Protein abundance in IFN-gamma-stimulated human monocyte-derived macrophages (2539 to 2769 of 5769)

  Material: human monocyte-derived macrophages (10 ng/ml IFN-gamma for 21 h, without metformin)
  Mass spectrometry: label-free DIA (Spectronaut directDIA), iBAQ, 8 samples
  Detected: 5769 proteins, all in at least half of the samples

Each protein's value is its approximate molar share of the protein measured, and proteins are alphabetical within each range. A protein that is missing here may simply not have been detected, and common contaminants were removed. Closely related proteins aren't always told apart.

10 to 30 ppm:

| gene | name |
| --- | --- |
| AAK1 | AP2-associated protein kinase 1 |
| ABCD3 | ATP-binding cassette sub-family D member 3 |
| ACAP2 | Arf-GAP with coiled-coil, ANK repeat and PH domain-containing protein 2 |
| ACBD5 | Acyl-CoA-binding domain-containing protein 5 |
| ACOX3 | Peroxisomal acyl-coenzyme A oxidase 3 |
| ACSS2 | Acetyl-coenzyme A synthetase, cytoplasmic |
| ALG5 | Dolichyl-phosphate beta-glucosyltransferase |
| AP1G2 | AP-1 complex subunit gamma-like 2 |
| APOBEC3C | DNA dC->dU-editing enzyme APOBEC-3C |
| APOBEC3F | DNA dC->dU-editing enzyme APOBEC-3F |
| APOO | MICOS complex subunit MIC26 |
| ARHGAP17 | Rho GTPase-activating protein 17 |
| ASMTL | Probable bifunctional dTTP/UTP pyrophosphatase/methyltransferase protein |
| ATG5 | Autophagy protein 5 |
| AUP1 | Lipid droplet-regulating VLDL assembly factor AUP1 |
| B4GALT1 | Beta-1,4-galactosyltransferase 1 |
| BCAT2 | Branched-chain-amino-acid aminotransferase, mitochondrial |
| BCCIP | BRCA2 and CDKN1A-interacting protein |
| BLOC1S3 | Biogenesis of lysosome-related organelles complex 1 subunit 3 |
| BNIP1 | Vesicle transport protein SEC20 |
| BORCS7 | BLOC-1-related complex subunit 7 |
| BRI3BP | BRI3-binding protein |
| CCAR1 | Cell division cycle and apoptosis regulator protein 1 |
| CCDC88A | Girdin |
| CD53 | Leukocyte surface antigen CD53 |
| CD99 | CD99 antigen |
| CDC42EP2 | Cdc42 effector protein 2 |
| CDK11B | Cyclin-dependent kinase 11B |
| CEP170 | Centrosomal protein of 170 kDa |
| CHI3L1 | Chitinase-3-like protein 1 |
| CHID1 | Chitinase domain-containing protein 1 |
| CIAO2B | Cytosolic iron-sulfur assembly component 2B |
| CLPTM1 | Putative lipid scramblase CLPTM1 |
| CLPX | ATP-dependent clpX-like chaperone, mitochondrial |
| COASY | Bifunctional coenzyme A synthase |
| COMMD7 | COMM domain-containing protein 7 |
| COPS3 | COP9 signalosome complex subunit 3 |
| CPEB2 | Cytoplasmic polyadenylation element-binding protein 2 |
| CTPS1 | CTP synthase 1 |
| CYP20A1 | Cytochrome P450 20A1 |
| CYTH1 | Cytohesin-1 |
| DCP1A | mRNA-decapping enzyme 1A |
| DCTN6 | Dynactin subunit 6 |
| DDI2 | Protein DDI1 homolog 2 |
| DFFA | DNA fragmentation factor subunit alpha |
| DMXL2 | DmX-like protein 2 |
| DNAJB12 | DnaJ homolog subfamily B member 12 |
| DNAJC11 | DnaJ homolog subfamily C member 11 |
| EBP | 3-beta-hydroxysteroid-Delta(8),Delta(7)-isomerase |
| EIF1AD | Probable RNA-binding protein EIF1AD |
| EIF2B2 | Translation initiation factor eIF2B subunit beta |
| EIF2B4 | Translation initiation factor eIF2B subunit delta |
| EMC10 | ER membrane protein complex subunit 10 |
| EMC4 | ER membrane protein complex subunit 4 |
| ENTPD1 | Ectonucleoside triphosphate diphosphohydrolase 1 |
| EPB41L2 | Band 4.1-like protein 2 |
| ETV6 | Transcription factor ETV6 |
| EXOC1 | Exocyst complex component 1 |
| EXOC3 | Exocyst complex component 3 |
| EXOC4 | Exocyst complex component 4 |
| EXOC7 | Exocyst complex component 7 |
| EXOSC1 | Exosome complex component CSL4 |
| FAHD1 | Oxaloacetate tautomerase FAHD1, mitochondrial |
| FAHD2A | Oxaloacetate tautomerase FAHD2A, mitochondrial |
| FAM50A | Protein FAM50A |
| FEN1 | Flap endonuclease 1 |
| FHL3 | Four and a half LIM domains protein 3 |
| FIP1L1 | Pre-mRNA 3'-end-processing factor FIP1 |
| FNDC3B | Fibronectin type III domain-containing protein 3B |
| GAK | Cyclin-G-associated kinase |
| GAR1 | H/ACA ribonucleoprotein complex subunit 1 |
| GDE1 | Glycerophosphodiester phosphodiesterase 1 |
| GFM1 | Elongation factor G, mitochondrial |
| GMPR | GMP reductase 1 |
| GNA15 | Guanine nucleotide-binding protein subunit alpha-15 |
| GNPTG | N-acetylglucosamine-1-phosphotransferase subunit gamma |
| GOLPH3 | Golgi phosphoprotein 3 |
| GSK3B | Glycogen synthase kinase-3 beta |
| GSKIP | GSK3B-interacting protein |
| GTPBP1 | GTP-binding protein 1 |
| GYS1 | Glycogen [starch] synthase, muscle |
| HACD3 | Very-long-chain (3R)-3-hydroxyacyl-CoA dehydratase 3 |
| HIKESHI | Protein Hikeshi |
| HOOK3 | Protein Hook homolog 3 |
| IGF2BP2 | Insulin-like growth factor 2 mRNA-binding protein 2 |
| IGFLR1 | IGF-like family receptor 1 |
| IK | Protein Red |
| INF2 | Inverted formin-2 |
| IRF9 | Interferon regulatory factor 9 |
| KDSR | 3-ketodihydrosphingosine reductase |
| KIFBP | KIF-binding protein |
| KPNA2 | Importin subunit alpha-1 |
| KPNA6 | Importin subunit alpha-7 |
| LARP4B | La-related protein 4B |
| LHFPL2 | LHFPL tetraspan subfamily member 2 protein |
| LILRB3 | Leukocyte immunoglobulin-like receptor subfamily B member 3 |
| LRRC40 | Leucine-rich repeat-containing protein 40 |
| MAX | Protein max |
| MCL1 | Induced myeloid leukemia cell differentiation protein Mcl-1 |
| MCRIP1 | Mapk-regulated corepressor-interacting protein 1 |
| MICOS13 | MICOS complex subunit MIC13 |
| MMUT | Methylmalonyl-CoA mutase, mitochondrial |
| MOB3A | MOB kinase activator 3A |
| MOSPD2 | Motile sperm domain-containing protein 2 |
| MPC2 | Mitochondrial pyruvate carrier 2 |
| MRPL40 | Large ribosomal subunit protein mL40 |
| MRPL49 | Large ribosomal subunit protein mL49 |
| MRPL53 | Large ribosomal subunit protein mL53 |
| MRPS28 | Small ribosomal subunit protein bS1m |
| MSRA | Mitochondrial peptide methionine sulfoxide reductase |
| MTA2 | Metastasis-associated protein MTA2 |
| MTFP1 | Mitochondrial fission process protein 1 |
| MYD88 | Myeloid differentiation primary response protein MyD88 |
| MYH11 | Myosin-11 |
| NAE1 | NEDD8-activating enzyme E1 regulatory subunit |
| NEK9 | Serine/threonine-protein kinase Nek9 |
| NFAM1 | NFAT activation molecule 1 |
| NFU1 | NFU1 iron-sulfur cluster scaffold homolog, mitochondrial |
| NIPSNAP1 | Protein NipSnap homolog 1 |
| NRBP1 | Nuclear receptor-binding protein |
| NRDC | Nardilysin |
| NRM | Nurim |
| NUDCD1 | NudC domain-containing protein 1 |
| NUDT2 | Bis(5'-nucleosyl)-tetraphosphatase [asymmetrical] |
| NUP107 | Nuclear pore complex protein Nup107 |
| NUP50 | Nuclear pore complex protein Nup50 |
| OTULINL | Inactive ubiquitin thioesterase OTULINL |
| OXCT1 | Succinyl-CoA:3-ketoacid coenzyme A transferase 1, mitochondrial |
| P3H1 | Prolyl 3-hydroxylase 1 |
| PALM2AKAP2 | PALM2-AKAP2 fusion protein |
| PARP4 | Protein mono-ADP-ribosyltransferase PARP4 |
| PARVB | Beta-parvin |
| PCCB | Propionyl-CoA carboxylase beta chain, mitochondrial |
| PDPR | Pyruvate dehydrogenase phosphatase regulatory subunit, mitochondrial |
| PIGS | GPI-anchor transamidase component PIGS |
| PIK3C3 | Phosphatidylinositol 3-kinase catalytic subunit type 3 |
| PIP5K1A | Phosphatidylinositol 4-phosphate 5-kinase type-1 alpha |
| PKN1 | Serine/threonine-protein kinase N1 |
| PLCB2 | 1-phosphatidylinositol 4,5-bisphosphate phosphodiesterase beta-2 |
| PLEKHA2 | Pleckstrin homology domain-containing family A member 2 |
| PLEKHF2 | Pleckstrin homology domain-containing family F member 2 |
| PLEKHO1 | Pleckstrin homology domain-containing family O member 1 |
| POLDIP3 | Polymerase delta-interacting protein 3 |
| POLR1D | DNA-directed RNA polymerases I and III subunit RPAC2 |
| POLR2H | DNA-directed RNA polymerases I, II, and III subunit RPABC3 |
| POLR2L | DNA-directed RNA polymerases I, II, and III subunit RPABC5 |
| PPM1A | Protein phosphatase 1A |
| PPP2R5D | Serine/threonine-protein phosphatase 2A 56 kDa regulatory subunit delta isoform |
| PPP5C | Serine/threonine-protein phosphatase 5 |
| PRAM1 | PML-RARA-regulated adapter molecule 1 |
| PRKAG1 | 5'-AMP-activated protein kinase subunit gamma-1 |
| PRKCA | Protein kinase C alpha type |
| PRPF4 | U4/U6 small nuclear ribonucleoprotein Prp4 |
| PRPS1 | Ribose-phosphate pyrophosphokinase 1 |
| PRPSAP2 | Phosphoribosyl pyrophosphate synthase-associated protein 2 |
| PRXL2A | Peroxiredoxin-like 2A |
| PTK2B | Protein-tyrosine kinase 2-beta |
| PTRHD1 | Putative peptidyl-tRNA hydrolase PTRHD1 |
| PUS1 | Pseudouridylate synthase 1 homolog |
| PXN | Paxillin |
| RAB3GAP1 | Rab3 GTPase-activating protein catalytic subunit |
| RABGGTB | Geranylgeranyl transferase type-2 subunit beta |
| RAD50 | DNA repair protein RAD50 |
| RETSAT | All-trans-retinol 13,14-reductase |
| RNF181 | E3 ubiquitin-protein ligase RNF181 |
| RTN3 | Reticulon-3 |
| SCAMP1 | Secretory carrier-associated membrane protein 1 |
| SCRN1 | Secernin-1 |
| SEC24B | Protein transport protein Sec24B |
| SEC62 | Translocation protein SEC62 |
| SEH1L | Nucleoporin SEH1 |
| SEL1L | Protein sel-1 homolog 1 |
| SEPTIN10 | Septin-10 |
| SIDT2 | SID1 transmembrane family member 2 |
| SIGLEC7 | Sialic acid-binding Ig-like lectin 7 |
| SIGMAR1 | Sigma non-opioid intracellular receptor 1 |
| SLC16A1 | Monocarboxylate transporter 1 |
| SLC1A3 | Excitatory amino acid transporter 1 |
| SLC25A12 | Electrogenic aspartate/glutamate antiporter SLC25A12, mitochondrial |
| SLC25A19 | Mitochondrial thiamine pyrophosphate carrier |
| SLC38A7 | Sodium-coupled neutral amino acid transporter 7 |
| SLFN5 | Schlafen family member 5 |
| SMNDC1 | Survival of motor neuron-related-splicing factor 30 |
| SNTB1 | Beta-1-syntrophin |
| SNX10 | Sorting nexin-10 |
| SNX15 | Sorting nexin-15 |
| SON | Protein SON |
| SPG21 | Maspardin |
| SPI1 | Transcription factor PU.1 |
| SPN | Leukosialin |
| SPTLC2 | Serine palmitoyltransferase 2 |
| SREK1 | Splicing regulatory glutamine/lysine-rich protein 1 |
| SRXN1 | Sulfiredoxin-1 |
| STAMBP | STAM-binding protein |
| STARD3NL | STARD3 N-terminal-like protein |
| STAT4 | Signal transducer and activator of transcription 4 |
| STX3 | Syntaxin-3 |
| SUPT5H | Transcription elongation factor SPT5 |
| TANGO2 | Transport and Golgi organization protein 2 homolog |
| TBC1D22A | TBC1 domain family member 22A |
| TBC1D5 | TBC1 domain family member 5 |
| TBL1XR1 | F-box-like/WD repeat-containing protein TBL1XR1 |
| TCEAL4 | Transcription elongation factor A protein-like 4 |
| THOC6 | THO complex subunit 6 |
| THTPA | Thiamine-triphosphatase |
| TIMM10 | Mitochondrial import inner membrane translocase subunit Tim10 |
| TIMM23 | Mitochondrial import inner membrane translocase subunit Tim23 |
| TIMM8B | Mitochondrial import inner membrane translocase subunit Tim8 B |
| TK2 | Thymidine kinase 2, mitochondrial |
| TKFC | Triokinase/FMN cyclase |
| TM9SF1 | Transmembrane 9 superfamily member 1 |
| TMEM35B | Transmembrane protein 35B |
| TMEM70 | Transmembrane protein 70, mitochondrial |
| TRADD | Tumor necrosis factor receptor type 1-associated DEATH domain protein |
| TRIM22 | E3 ubiquitin-protein ligase TRIM22 |
| TSR2 | Pre-rRNA-processing protein TSR2 homolog |
| TUBG1 | Tubulin gamma-1 chain |
| U2SURP | U2 snRNP-associated SURP motif-containing protein |
| UFSP2 | Ufm1-specific protease 2 |
| UMPS | Uridine 5'-monophosphate synthase |
| USP10 | Ubiquitin carboxyl-terminal hydrolase 10 |
| VPS33B | Vacuolar protein sorting-associated protein 33B |
| VPS35L | VPS35 endosomal protein-sorting factor-like |
| VPS52 | Vacuolar protein sorting-associated protein 52 homolog |
| VRK2 | Serine/threonine-protein kinase VRK2 |
| WASHC3 | WASH complex subunit 3 |
| WDR37 | WD repeat-containing protein 37 |
| XAF1 | XIAP-associated factor 1 |
| YARS2 | Tyrosine--tRNA ligase, mitochondrial |
| YPEL5 | Protein yippee-like 5 |
| ZBTB8OS | Protein archease |